# Rhodotorula toruloides RHTO_02744 – 50S ribosomal protein l3 [M7XXM3]

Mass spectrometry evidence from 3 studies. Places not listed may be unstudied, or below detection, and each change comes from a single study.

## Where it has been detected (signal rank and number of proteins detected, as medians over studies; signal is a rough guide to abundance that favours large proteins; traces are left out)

  cultured cells  #930 of 2800 (3 studies, 590 to 980)

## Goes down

  120 h stationary phase vs 48 h exponential phase [Rhodotorula toruloides cells grown on xylose in batch bioreactors]: 2-fold (n=3)
  168 h late stationary phase vs 48 h exponential phase [Rhodotorula toruloides cells grown on xylose in batch bioreactors]: 2.3-fold (n=3)